**Protein abundance in a Pseudomonas aeruginosa PA14 msrA msrB deletion mutant grown anaerobically on nitrate (rows 1–385 of 2697)**

This strain of Pseudomonas aeruginosa PA14 lacks both methionine sulfoxide reductases, MsrA and MsrB, which repair methionine residues that oxidants have converted to methionine sulfoxide. The cells were grown anaerobically in LB with nitrate and then held without oxygen for 8 hours in fresh LB without chlorate, as the untreated mutant control. Extracted proteins were oxidized in vitro with heavy-oxygen hydrogen peroxide so that methionine oxidation already present in the cell could be distinguished from oxidation added during sample preparation.

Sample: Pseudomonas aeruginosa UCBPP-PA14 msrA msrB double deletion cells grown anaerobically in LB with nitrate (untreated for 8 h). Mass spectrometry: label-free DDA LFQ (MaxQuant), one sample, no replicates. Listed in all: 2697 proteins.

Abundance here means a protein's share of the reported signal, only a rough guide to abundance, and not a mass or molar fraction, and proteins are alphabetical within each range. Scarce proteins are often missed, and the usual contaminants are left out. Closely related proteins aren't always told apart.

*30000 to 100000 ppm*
groEL (Chaperonin GroEL) [Q02H55]; oprF (Major porin and structural outer membrane porin OprF) [A0A0H2Z9M5].

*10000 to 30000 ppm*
ahpC (Alkyl hydroperoxide reductase C) [A0A0H2ZE94]; fliC (Flagellin) [A0A0H2Z7X1]; nirS (Nitrite reductase) [A0A0H2ZLD6]; nrdA (Ribonucleoside-diphosphate reductase) [A0A0H2Z855]; PA14_62690 (BON domain-containing protein) [A0A0H2ZHN3]; tuf1 (Elongation factor Tu) [Q02T82].

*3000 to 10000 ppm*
aceA (Pyruvate dehydrogenase E1 component) [A0A0H2ZIL4]; aceF (Acetyltransferase component of pyruvate dehydrogenase complex) [A0A0H2ZID8]; acnA (Aconitate hydratase) [A0A0H2Z808]; acnB (Aconitate hydratase B) [A0A0H2Z8N2]; ahcY (Adenosylhomocysteinase) [Q02TY0]; arcA (Arginine deiminase) [A0A0H2ZIP3]; arcB (Ornithine carbamoyltransferase) [A0A0H2ZHQ2]; atpA (ATP synthase subunit alpha) [Q02DF2]; atpD (ATP synthase subunit beta) [Q02DF4]; azu (Azurin) [A0A0H2ZI65]; clpA (Putative ClpA/B protease ATP binding subunit) [A0A0H2ZLE4]; dnaK (Chaperone protein DnaK) [Q02FR1]; dppA1 (Di/tripeptide-binding protein 1) [A0A0H2ZGV2]; dppA3 (Di/tripeptide-binding protein 3) [A0A0H2ZGN2]; etfB (Electron transfer flavoprotein beta-subunit) [A0A0H2ZBS5]; fusA1 (Elongation factor G) [A0A0H2ZGD8]; gdhB (Glutamate dehydrogenase) [A0A0H2ZM32]; groES (Co-chaperonin GroES) [Q02H54].
guaB (Inosine-5-monophosphate dehydrogenase) [A0A0H2ZEW8]; htpG (Chaperone protein HtpG) [A0A0H2Z9D9]; hupB (DNA-binding protein HU) [A0A0H2Z9H8]; icd (Isocitrate dehydrogenase [NADP]) [Q02NB5]; katA (Catalase) [A0A0H2ZGK4]; metE (5-methyltetrahydropteroyltriglutamate--homocysteine methyltransferase) [Q02L76]; moaB1 (Molybdenum cofactor biosynthesis protein B) [A0A0H2ZFN1]; narG (Nitrate reductase (quinone)) [A0A0H2ZFJ3]; nirQ (Regulatory protein NirQ) [A0A0H2ZL51]; nosZ (Nitrous-oxide reductase) [A0A0H2ZE88]; oprD (Basic amino acid, basic peptide and imipenem outer membrane porin OprD) [A0A0H2Z7G7]; oprE (Anaerobically-induced outer membrane porin OprE) [A0A0H2ZKS8]; oprG (Outer membrane protein OprG) [A0A0H2ZFN3]; oprL (Peptidoglycan-associated protein) [A0A0H2Z7G9]; PA14_11140 (Putative nonribosomal peptide synthetase) [A0A0H2ZG18]; PA14_16630 (Putative outer membrane protein, OmpA) [A0A0H2ZEX2]; PA14_21220 (Usp domain-containing protein) [A0A0H2ZDQ2]; PA14_56590 (Putative universal stress protein) [A0A0H2ZGK0].
PA14_72540 (Vitamin B12-dependent ribonucleotide reductase) [A0A0H2ZJF7]; pilA (Pilin) [A0A0H2ZFW8]; prkA (AAA_PrkA domain-containing protein) [A0A0H2ZKX3]; putA (Bifunctional protein PutA) [A0A0H2Z6N1]; rplB (Large ribosomal subunit protein uL2) [Q02T77]; rpoB (DNA-directed RNA polymerase subunit beta) [Q02T87]; rpoC (DNA-directed RNA polymerase subunit beta') [Q02T86]; rpsA (30S ribosomal protein S1) [A0A0H2ZDD5]; rpsC (Small ribosomal subunit protein uS3) [Q02T74]; rpsD (Small ribosomal subunit protein uS4) [Q02T56]; rpsG (Small ribosomal subunit protein uS7) [Q02T84]; sodB (Superoxide dismutase) [A0A0H2ZGT4]; sucC (Succinate--CoA ligase [ADP-forming] subunit beta) [Q02K73]; tsf (Elongation factor Ts) [Q02RC7]; ybeJ (Putative binding protein component of ABC transporter) [A0A0H2Z7E7]; ygaU (Putative LysM domain protein) [A0A0H2ZIP1].

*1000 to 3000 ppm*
accC (Biotin carboxylase) [A0A0H2ZI43]; adhA (Alcohol dehydrogenase, zinc-containing) [A0A0H2ZJM2]; adk (Adenylate kinase) [Q02RF8]; aldH (Putative aldehyde dehydrogenase) [A0A0H2ZJ32]; algP (Alginate regulatory protein AlgP) [A0A0H2ZIW7]; ansB (Glutaminase-asparaginase) [A0A0H2Z7E2]; aotJ (Arginine/ornithine binding protein AotJ) [A0A0H2Z7A1]; arcC (Carbamate kinase) [A0A0H2ZIN7]; argS (Arginine--tRNA ligase) [Q02EW6]; aruC (Acetylornithine aminotransferase) [A0A0H2Z7L6]; aspS (Aspartate--tRNA(Asp/Asn) ligase) [Q02IC5].
atpF (ATP synthase subunit b) [Q02DF0]; carB (Carbamoyl-phosphate synthase large chain) [A0A0H2ZHT6]; chiC (Chitinase) [A0A0H2ZAZ1]; clpB (Chaperone protein ClpB) [A0A0H2ZHB4]; clpP (ATP-dependent Clp protease proteolytic subunit) [A0A0H2ZDR8]; cspB (Putative major cold shock protein) [A0A0H2ZK92]; csy3 (CRISPR-associated protein Csy3) [Q02MM1]; efp (Elongation factor P) [Q02P14]; eno (Enolase) [Q02RA7]; etfA (Electron transfer flavoprotein alpha-subunit) [A0A0H2ZD42]; ettA (Energy-dependent translational throttle protein EttA) [A0A0H2ZHF4].
fda (Fructose-1,6-bisphosphate aldolase) [A0A0H2ZKH3]; frr (Ribosome-recycling factor) [Q02RC5]; fusA2 (Elongation factor G) [A0A0H2Z9A2]; gabD (Succinate-semialdehyde dehydrogenase, NADP-dependent activity) [A0A0H2ZJR3]; gabT (4-aminobutyrate aminotransferase) [A0A0H2ZKQ4]; gap2 (Glyceraldehyde-3-phosphate dehydrogenase-like protein) [Q02PG5]; glcB (Malate synthase G) [Q02TT1]; glnA (Glutamine synthetase) [A0A0H2ZIV4]; greA (Transcription elongation factor GreA) [A0A0H2ZHW6]; guaA (GMP synthase [glutamine-hydrolyzing]) [Q02RS2]; icmP (Insulin-cleaving metalloproteinase outer membrane) [A0A0H2ZGD9].
infB (Translation initiation factor IF-2) [Q02FS8]; iscS (Cysteine desulfurase IscS) [Q02RW8]; lpdG (Dihydrolipoyl dehydrogenase) [A0A0H2Z9F5]; maeB (Malic enzyme) [A0A0H2ZIP4]; metK (S-adenosylmethionine synthase) [Q02TL9]; moaC (Cyclic pyranopterin monophosphate synthase) [Q02S84]; mucD (Periplasmic serine endoprotease DegP-like) [A0A0H2Z7B2]; mvaT (Transcriptional regulator MvaT, P16 subunit) [A0A0H2ZGN7]; narH (Respiratory nitrate reductase beta subuni) [A0A0H2ZF54]; ndk (Nucleoside diphosphate kinase) [Q02RW1]; nirF (Heme d1 biosynthesis protein NirF) [A0A0H2ZLJ6].
nrdB (Ribonucleoside-diphosphate reductase subunit beta) [A0A0H2Z7Z1]; nrdD (Putative ribonucleotide reductase) [A0A0H2ZAA2]; nuoG (NADH-quinone oxidoreductase) [A0A0H2ZAY4]; nusA (Transcription termination/antitermination protein NusA) [A0A0H2ZI23]; ompP1 (Putative outer membrane protein) [A0A0H2Z8F8]; oprH (PhoP/Q and low Mg2+ inducible outer membrane prote) [A0A0H2Z863]; osmC (Osmotically inducible protein OsmC) [A0A0H2ZJ00]; PA14_01490 (Putative hemolysin) [A0A0H2ZK55]; PA14_02220 (Putative chemotaxis transducer) [A0A0H2ZK98]; PA14_05510 (UPF0312 protein PA14_05510) [Q02TY9]; PA14_11630 (Histidine kinase) [A0A0H2ZFK8].
PA14_21820 (Peptidyl-prolyl cis-trans isomerase) [A0A0H2ZDL5]; PA14_30800 (Putative nitroreductase) [A0A0H2ZC47]; PA14_47120 (Carboxypeptidase regulatory-like domain-containing protein) [A0A0H2Z8M6]; PA14_49410 (Probable cold-shock protein) [A0A0H2Z6Y0]; PA14_50740 (Rick_17kDa_Anti domain-containing protein) [A0A0H2Z6N8]; PA14_50880 (Probable outer membrane protein) [A0A0H2Z7G1]; PA14_51830 (Probable dna-binding stress protein) [A0A0H2Z6B9]; PA14_53200 (DUF2059 domain-containing protein) [A0A0H2Z779]; PA14_57130 (Nucleotide-binding protein PA14_57130) [Q02H45]; PA14_57570 (Ubiquinol-cytochrome c reductase iron-sulfur subunit) [A0A0H2ZGP4]; PA14_58330 (DUF541 domain-containing protein) [A0A0H2ZH42].
PA14_70480 (Putative endoribonuclease L-PSP) [A0A0H2ZI87]; PA14_72520 (ribonucleoside-diphosphate reductase) [A0A0H2ZJT2]; pagL (Lipid A deacylase) [A0A0H2ZHM8]; pepA (Probable cytosol aminopeptidase) [Q02RY8]; pepN (Aminopeptidase N) [A0A0H2ZDF7]; phaF (Polyhydroxyalkanoate synthesis protein PhaF) [A0A0H2ZKV4]; phzS (Flavin-containing monooxygenase) [A0A0H2ZGC1]; pilY1 (Type IV pilus biogenesis factor PilY1) [Q02GC2]; pnp (Polyribonucleotide nucleotidyltransferase) [Q02FT2]; ppsA (Phosphoenolpyruvate synthase) [Q02KR1]; prpC (Citrate synthase) [A0A0H2Z6P5].
purA (Adenylosuccinate synthetase) [Q02F80]; rne (Ribonuclease E) [A0A0H2ZCW7]; rplA (Large ribosomal subunit protein uL1) [Q02T90]; rplC (Large ribosomal subunit protein uL3) [Q02T80]; rplD (Large ribosomal subunit protein uL4) [Q02T79]; rplE (Large ribosomal subunit protein uL5) [Q02T68]; rplF (Large ribosomal subunit protein uL6) [Q02T65]; rplI (Large ribosomal subunit protein bL9) [Q02F86]; rplJ (Large ribosomal subunit protein uL10) [Q02T89]; rplK (Large ribosomal subunit protein uL11) [Q02T91]; rplM (Large ribosomal subunit protein uL13) [Q02H07].
rplN (Large ribosomal subunit protein uL14) [Q02T70]; rplO (Large ribosomal subunit protein uL15) [Q02T61]; rplP (Large ribosomal subunit protein uL16) [Q02T73]; rplQ (Large ribosomal subunit protein bL17) [Q02T54]; rplR (Large ribosomal subunit protein uL18) [Q02T64]; rplT (Large ribosomal subunit protein bL20) [Q02NN8]; rplU (Large ribosomal subunit protein bL21) [Q02GA9]; rplV (Large ribosomal subunit protein uL22) [Q02T75]; rplX (Large ribosomal subunit protein uL24) [Q02T69]; rplY (Large ribosomal subunit protein bL25) [Q02G03]; rpoA (DNA-directed RNA polymerase subunit alpha) [Q02T55].
rpoD (RNA polymerase sigma factor RpoD) [A0A0H2ZLA4]; rpsB (Small ribosomal subunit protein uS2) [Q02RC8]; rpsH (Small ribosomal subunit protein uS8) [Q02T66]; rpsI (Small ribosomal subunit protein uS9) [Q02H08]; rpsJ (Small ribosomal subunit protein uS10) [Q02T81]; rpsK (Small ribosomal subunit protein uS11) [Q02T57]; rpsM (Small ribosomal subunit protein uS13) [Q02T58]; rpsO (Small ribosomal subunit protein uS15) [Q02FT1]; rpsP (Small ribosomal subunit protein bS16) [Q02RL8]; rpsQ (Small ribosomal subunit protein uS17) [Q02T71]; rpsU (Small ribosomal subunit protein bS21) [Q02TI4].
sdhA (Succinate dehydrogenase flavoprotein subunit) [A0A0H2Z823]; serA (2-oxoglutarate reductase) [A0A0H2ZKC4]; sucA (Oxoglutarate dehydrogenase (succinyl-transferring)) [A0A0H2Z9D0]; sucB (Dihydrolipoyllysine-residue succinyltransferase component of 2-oxoglutarate dehydrogenase complex) [A0A0H2Z8W8]; sucD (Succinate--CoA ligase) [A0A0H2Z828]; tal (Transaldolase) [Q02NV3]; tig (Trigger factor) [Q02KU3]; tktA (Transketolase) [A0A0H2ZKT8]; tpx (Thiol peroxidase) [A0A0H2ZBU9]; wspR (Probable two-component response regulator) [A0A0H2ZEX4].

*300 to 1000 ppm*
accA (Acetyl-coenzyme A carboxylase carboxyl transferase subunit alpha) [Q02RB1]; accB (Biotin carboxyl carrier protein of acetyl-CoA carboxylase) [A0A0H2ZIA1]; aer (Aerotaxis receptor Aer) [A0A0H2Z9D2]; alaS (Alanine--tRNA ligase) [Q02I63]; algC (Phosphomannomutase/phosphoglucomutase) [Q02E40]; argG (Argininosuccinate synthase) [Q02QZ6]; argJ (Arginine biosynthesis bifunctional protein ArgJ) [A0A0H2ZFL0]; aruD (N-succinylglutamate 5-semialdehyde dehydrogenase) [A0A0H2Z7C1].
astB (N-succinylarginine dihydrolase) [Q02I59]; atoB (Acetyl-CoA acetyltransferase) [A0A0H2ZA83]; atpC (ATP synthase epsilon chain) [Q02DF5]; atpG (ATP synthase gamma chain) [Q02DF3]; bamA (Outer membrane protein assembly factor BamA) [A0A0H2ZES0]; bamB (Outer membrane protein assembly factor BamB) [A0A0H2ZF77]; betB (Betaine aldehyde dehydrogenase) [Q02DY9]; bfrA (Bacterioferritin) [A0A0H2ZG72].
bfrB (Bacterioferritin) [A0A0H2ZEH2]; bioA (Adenosylmethionine-8-amino-7-oxononanoate aminotransferase) [A0A0H2ZLA8]; braC (Branched-chain amino acid transport protein BraC) [A0A0H2Z7T0]; cas6f (CRISPR-associated endonuclease Cas6/Csy4) [Q02MM2]; cheW (Putative purine-binding chemotaxis protein CheW) [A0A0H2Z917]; chpA (Histidine kinase) [A0A0H2ZL32]; clpX (ATP-dependent Clp protease ATP-binding subunit ClpX) [Q02KU5]; dadA (D-amino acid dehydrogenase) [A0A0H2ZJB9].
dapB (4-hydroxy-tetrahydrodipicolinate reductase) [Q02FR3]; dnaJ (Chaperone protein DnaJ) [Q02FR2]; dnaN (Beta sliding clamp) [A0A0H2ZIW1]; dppA4 (Di/tripeptide-binding protein 4) [A0A0H2ZGV7]; dsbA (Thiol:disulfide interchange protein DsbA) [Q02DM0]; edd (Phosphogluconate dehydratase) [A0A0H2ZDQ9]; elbB (Glyoxalase) [A0A0H2ZIU8]; fabB (3-oxoacyl-[acyl-carrier-protein] synthase 1) [Q02K94].
fabG (3-oxoacyl-[acyl-carrier-protein] reductase) [A0A0H2ZD54]; fabV (Enoyl-[acyl-carrier-protein] reductase [NADH]) [Q02PB3]; fadB (Fatty acid oxidation complex subunit alpha) [Q02PH8]; fadD1 (Long-chain-fatty-acid--CoA ligase) [A0A0H2ZCP3]; fimV (Motility hub protein FimV) [A0A0H2ZC68]; flgM (Anti-sigma-28 factor) [A0A0H2ZE25]; fpr (Ferredoxin--NADP reductase) [A0A0H2ZE93]; ftsZ (Cell division protein FtsZ) [A0A0H2ZM25].
gatA (Glutamyl-tRNA(Gln) amidotransferase subunit A) [Q02GV8]; gatB (Aspartyl/glutamyl-tRNA(Asn/Gln) amidotransferase subunit B) [Q02GV7]; gcvP2 (Glycine dehydrogenase (decarboxylating)) [A0A0H2ZBD3]; gcvT2 (Glycine cleavage system T protein) [A0A0H2ZBK9]; glnK (Nitrogen regulatory protein PII) [A0A0H2ZJ10]; glnS (Glutamine--tRNA ligase) [Q02KT5]; gltA (Citrate synthase) [A0A0H2Z9C6]; gltB (Glutamate synthase large chain) [A0A0H2ZHG4].
glyA (Serine hydroxymethyltransferase) [A0A0H2ZH93]; glyA2 (Serine hydroxymethyltransferase) [A0A0H2ZAB7]; glyS (Glycine--tRNA ligase beta subunit) [Q02V73]; gsp69 (Probable oxidoreductase) [A0A0H2Z884]; gyrA (DNA gyrase subunit A) [A0A0H2ZCA6]; gyrB (DNA gyrase subunit B) [A0A0H2ZJS1]; hemB (Delta-aminolevulinic acid dehydratase) [A0A0H2ZIV9]; hemF (Oxygen-dependent coproporphyrinogen-III oxidase) [Q02V57].
hemN (Coproporphyrinogen-III oxidase) [A0A0H2Z7Z6]; hemX (Putative uroporphyrin-III C-methyltransferase) [A0A0H2ZJ90]; hflC (Protein HflC) [A0A0H2ZIC7]; hflK (Protein HflK) [A0A0H2ZI80]; hfq (RNA-binding protein Hfq) [Q02F74]; hpd (4-hydroxyphenylpyruvate dioxygenase) [A0A0H2Z633]; hscA (Chaperone protein HscA homolog) [Q02RW4]; hslU (ATP-dependent protease ATPase subunit HslU) [Q02EW3].
idh (Isocitrate dehydrogenase) [A0A0H2ZC63]; ileS (Isoleucine--tRNA ligase) [Q02GB7]; ilvC (Ketol-acid reductoisomerase (NADP(+))) [Q02FX9]; ilvE (Branched-chain-amino-acid aminotransferase) [A0A0H2ZIA9]; infC (Translation initiation factor IF-3) [A0A0H2ZCH3]; iscU (Iron-sulfur cluster assembly scaffold protein IscU) [A0A0H2ZEZ6]; leuS (Leucine--tRNA ligase) [Q02SF5]; lon (Lon protease) [A0A0H2Z9W7].
lptA (Lipopolysaccharide export system protein LptA) [A0A0H2ZGK2]; lptD (LPS-assembly protein LptD) [Q02TG8]; lptE (LPS-assembly lipoprotein LptE) [A0A0H2ZFQ7]; lpxC (UDP-3-O-acyl-N-acetylglucosamine deacetylase) [Q02H34]; lysS (Lysine--tRNA ligase) [Q02RH2]; metG (Methionine--tRNA ligase) [Q02QX1]; mexA (RND multidrug efflux membrane fusion protein MexA) [A0A0H2ZKX6]; minD (Cell division inhibitor MinD) [A0A0H2ZDV1].
moeA1 (Molybdopterin molybdenumtransferase) [A0A0H2ZF96]; mreB (Cell shape-determining protein MreB) [A0A0H2ZGL8]; napA (Periplasmic nitrate reductase) [Q02IZ4]; norC (Nitric-oxide reductase subunit C) [A0A0H2ZKE8]; norD (Putative dinitrification protein NorD) [A0A0H2ZL56]; nuh (Nonspecific ribonucleoside hydrolase) [A0A0H2ZJ79]; nuoB (NADH-quinone oxidoreductase subunit B) [Q02ND0]; nuoC (NADH-quinone oxidoreductase subunit C/D) [Q02ND1].
nuoF (NADH-quinone oxidoreductase subunit F) [A0A0H2ZC76]; nusG (Transcription termination/antitermination protein NusG) [A0A0H2ZF93]; ompH (Putative outer membrane efflux protein) [A0A0H2ZIF7]; opgG (Glucans biosynthesis protein G) [Q02ET9]; oprM (Major intrinsic multiple antibiotic resistance efflux outer membrane protein OprM) [A0A0H2ZKJ8]; oprQ (Putative outer membrane porin, OprD family) [A0A0H2ZCK2]; orfH (UDP-N-acetyl-D-mannosaminuronate dehydrogenase) [A0A0H2ZDN3]; orfK (Putative UDP-N-acetylglucosamine 2-epimerase) [A0A0H2ZDI5].
PA14_00470 (Dodecin flavoprotein) [A0A0H2ZIY0]; PA14_01730 (Polyphosphate kinase) [A0A0H2ZKF2]; PA14_01970 (Putative RND efflux transporter) [A0A0H2ZJ93]; PA14_02450 (Putative NAD(P) transhydrogenase, subunit alpha part 1) [A0A0H2ZKK8]; PA14_04300 (DUF1508 domain-containing protein) [A0A0H2ZKQ5]; PA14_05220 (Cystathionine beta-synthase) [A0A0H2ZL24]; PA14_06600 (Putative acyl-CoA dehydrogenase) [A0A0H2ZLI5]; PA14_06990 (Putative exported protein) [A0A0H2ZKG2].
PA14_07660 (UPF0229 protein PA14_07660) [Q02TH6]; PA14_11810 (Putative aldehyde dehydrogenase) [A0A0H2ZFS1]; PA14_12450 (Possible acyl-CoA dehydrogenase) [A0A0H2ZEI7]; PA14_12900 (Histone-like protein HU form N) [A0A0H2ZFK7]; PA14_16190 (AAA family ATPase) [A0A0H2ZEZ3]; PA14_16260 (Putative oxidoreductase, FAD/FMN-binding) [A0A0H2ZEZ4]; PA14_16370 (Putative membrane protein) [A0A0H2ZEY1]; PA14_16640 (Putative lipoprotein) [A0A0H2ZEW4].
PA14_17580 (XFP_N domain-containing protein) [A0A0H2ZEH0]; PA14_20750 (Putative chemotaxis signal transduction protein) [A0A0H2ZDT9]; PA14_21020 (Putative non-ribosomal peptide synthetase) [A0A0H2ZE56]; PA14_21175 (Putative ABC-type phosphate/phosphonate transport system, periplasmic component) [A0A0H2ZLM2]; PA14_24620 (Uncharacterized protein) [A0A0H2ZD92]; PA14_24770 (DUF883 domain-containing protein) [A0A0H2ZBY5]; PA14_27000 (Putative methyl-accepting chemotaxis protein) [A0A0H2ZCL3]; PA14_28050 (Putative methyl-accepting chemotaxis protein) [A0A0H2ZBD0].
PA14_29590 (Putative transcriptional regulator) [A0A0H2ZC98]; PA14_31530 (Putative acyl-CoA thiolase) [A0A0H2ZAK2]; PA14_32280 (Immunity protein Imm33 domain-containing protein) [A0A0H2ZBJ2]; PA14_41640 (Putative 4-hydroxy-4-methyl-2-oxoglutarate aldolase) [Q02KR3]; PA14_43840 (Putative dienelactone hydrolase family protein) [A0A0H2Z8X9]; PA14_46830 (YCII domain-containing protein) [A0A0H2Z8Q4]; PA14_51260 (Putative lipoprotein) [A0A0H2Z6G9]; PA14_52060 (Dehydrogenase) [A0A0H2Z7P7].
PA14_53040 (MliC domain-containing protein) [A0A0H2Z780]; PA14_53970 (Aconitate hydratase) [A0A0H2Z6W1]; PA14_54640 (Probable enoyl-CoA hydratase/isomerase) [A0A0H2Z6K8]; PA14_56220 (Putative universal stress protein) [A0A0H2ZFE1]; PA14_61390 (Putative lipoprotein) [A0A0H2ZHK6]; PA14_62230 (APH domain-containing protein) [A0A0H2ZGR2]; PA14_64030 (DUF2333 family protein) [A0A0H2ZI98]; PA14_64520 (Putative bacterioferritin) [A0A0H2ZHY7].
PA14_67975 (Putative outer membrane biogenesis protein) [A0A0H2ZKV8]; PA14_68810 (Putative adenylate cyclase) [A0A0H2ZJ25]; PA14_70010 (Putative endoribonuclease L-PSP family protein) [A0A0H2ZJD3]; PA14_72260 (Putative acetyltransferase) [A0A0H2ZJJ1]; PA14_72640 (Putative ABC transporter, periplasmic binding protein) [A0A0H2ZIR4]; PA14_72890 (Putative transcriptional regulator) [A0A0H2ZIT5]; pckA (Phosphoenolpyruvate carboxykinase (ATP)) [Q02EH2]; pctA (Chemotactic transducer PctA) [A0A0H2ZG92].
pctB (Chemotactic transducer PctB) [A0A0H2ZGN3]; pctC (Chemotactic transducer PctC) [A0A0H2ZGG1]; pfpI (Protease PfpI) [A0A0H2ZKF3]; pgk (Phosphoglycerate kinase) [Q02TL3]; phaI (Putative poly(Hydroxyalcanoate) granule associated protein) [A0A0H2ZIQ5]; phhC (Aminotransferase) [A0A0H2Z637]; phuS (Putative hemin degrading factor) [A0A0H2ZI03]; pilJ (Type IV pili methyl-accepting chemotaxis transducer PilJ) [A0A0H2ZKI7].
pilQ (Type 4 fimbrial biogenesis outer membrane protein PilQ) [A0A0H2ZIP5]; ppa (Inorganic pyrophosphatase) [A0A0H2ZFK1]; ppiB (Peptidyl-prolyl cis-trans isomerase) [A0A0H2Z8N6]; ppiD (Putative peptidyl-prolyl cis-trans isomerase D) [A0A0H2ZA00]; ppk (Polyphosphate kinase) [A0A0H2ZJ53]; proS (Proline--tRNA ligase) [Q02IB8]; prpB (2-methylisocitrate lyase) [A0A0H2Z7C9]; pta (Phosphate acetyltransferase) [A0A0H2Z6Z4].
purB (Adenylosuccinate lyase) [A0A0H2ZAX4]; purC (Phosphoribosylaminoimidazole-succinocarboxamide synthase) [Q02IH8]; purL (Phosphoribosylformylglycinamidine synthase) [A0A0H2ZDW9]; pykA (Pyruvate kinase) [A0A0H2ZGA7]; pyrG (CTP synthase) [Q02RA9]; qor (Quinone oxidoreductase) [A0A0H2ZJU1]; rho (Transcription termination factor Rho) [A0A0H2ZHW8]; rmlA (Glucose-1-phosphate thymidylyltransferase) [A0A0H2ZIM7].
rmlB (dTDP-glucose 4,6-dehydratase) [A0A0H2ZIN4]; rmlD (dTDP-4-dehydrorhamnose reductase) [A0A0H2ZHP4]; rnr (Ribonuclease R) [A0A0H2ZI34]; rpiA (Ribose-5-phosphate isomerase A) [Q02U86]; rplS (Large ribosomal subunit protein bL19) [Q02RL5]; rplW (Large ribosomal subunit protein uL23) [Q02T78]; rpmA (Large ribosomal subunit protein bL27) [Q02GB0]; rpmB (Large ribosomal subunit protein bL28) [Q02E46].
rpmD (Large ribosomal subunit protein uL30) [Q02T62]; rpmF (Large ribosomal subunit protein bL32) [Q02PD3]; rpmG (50S ribosomal protein L33) [A0A0H2ZJ31]; rpsE (Small ribosomal subunit protein uS5) [Q02T63]; rpsL (Small ribosomal subunit protein uS12) [Q02T85]; rpsN (Small ribosomal subunit protein uS14) [Q02T67]; rpsR (Small ribosomal subunit protein bS18) [Q02F84]; rpsS (Small ribosomal subunit protein uS19) [Q02T76].
sdhB (Succinate dehydrogenase (B subunit)) [A0A0H2Z979]; secA (Protein translocase subunit SecA) [Q02H37]; secD (Protein translocase subunit SecD) [A0A0H2ZF84]; serS (Serine--tRNA ligase) [Q02NA4]; spuC (Putrescine aminotransferase) [A0A0H2ZKM9]; spuD (Putrescine-binding periplasmic protein SpuD) [Q02UB7]; ssb (Single-stranded DNA-binding protein) [A0A0H2ZGD4]; surA (Chaperone SurA) [A0A0H2ZLB3].
thrS (Threonine--tRNA ligase) [Q02NP1]; tolB (Tol-Pal system protein TolB) [A0A0H2Z6C4]; topA (DNA topoisomerase 1) [A0A0H2ZBW1]; typA (50S ribosomal subunit assembly factor BipA) [A0A0H2ZIV2]; tyrB (Aminotransferase) [A0A0H2ZDC3]; ubiB (Probable protein kinase UbiB) [Q02EV2]; ubiT (Ubiquinone biosynthesis accessory factor UbiT) [A0A0H2ZFH7]; ubiU (Ubiquinone biosynthesis protein UbiU) [A0A0H2ZEC9].
uspA (Putative universal stress protein) [A0A0H2Z9V8]; valS (Valine--tRNA ligase) [A0A0H2ZF14]; yajC (Sec translocon accessory complex subunit YajC) [A0A0H2ZF92]; yhfP (Putative alcohol dehydrogenase, zinc-containing) [A0A0H2ZA23]; yhiI (Putative membrane fusion protein) [A0A0H2ZIU6].

Anaerobic nitrate respiration is well represented near the top of the list by nitrite reductase NirS, nitrate reductase NarG and nitrous-oxide reductase NosZ. The arginine fermentation enzymes ArcA and ArcB rank among the most abundant proteins, alongside OprF, GroEL and elongation factor Tu. The peroxide scavenger AhpC, the chaperone DnaK and the universal stress proteins also place highly.